C35A5.11 – DUF281 domain-containing protein in Caenorhabditis elegans

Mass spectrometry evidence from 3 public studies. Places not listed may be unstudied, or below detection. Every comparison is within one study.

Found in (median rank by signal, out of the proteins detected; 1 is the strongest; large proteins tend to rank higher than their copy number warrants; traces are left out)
whole animal: #2000 of 6000 (1 study)

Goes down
whole daf-2(e1370) mutant Caenorhabditis elegans larvae; L3 larvae (exiting dauer) vs dauer larvae: quantified only in dauer (n=3)
young adult Caenorhabditis elegans worms; vhl-1(ok161) mutant vs wild type: quantified only in wild type (n=3)